**thi4, Probable thiamine biosynthetic bifunctional enzyme, Schizosaccharomyces pombe**

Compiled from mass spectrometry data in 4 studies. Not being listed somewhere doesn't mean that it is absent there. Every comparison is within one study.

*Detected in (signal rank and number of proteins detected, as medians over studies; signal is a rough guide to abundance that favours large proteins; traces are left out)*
- cultured cells  rank 530 of 2400 (3 studies, 160 to 1200)

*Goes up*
- culture medium of Schizosaccharomyces pombe cells grown in defined synthetic medium for 12 h; phosphate starvation for 12 h vs phosphate-replete medium: 3.4-fold (n=3)

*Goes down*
- fission yeast p41-nmt1:slp1 cells grown in EMM; thiamine (3 h, slp1 repression) vs no thiamine (3 h): 1.5-fold (n=4)
- fission yeast p41-nmt1:slp1 cells grown in EMM; thiamine (4 h, slp1 repression) vs 0 h: 2-fold (n=4)
- fission yeast p41-nmt1:slp1 cells grown in EMM; thiamine (5 h, slp1 repression) vs 0 h: 2.2-fold (n=4)
- fission yeast p41-nmt1:slp1 cells grown in EMM; thiamine (6 h, slp1 repression) vs 0 h: 2.4-fold (n=4)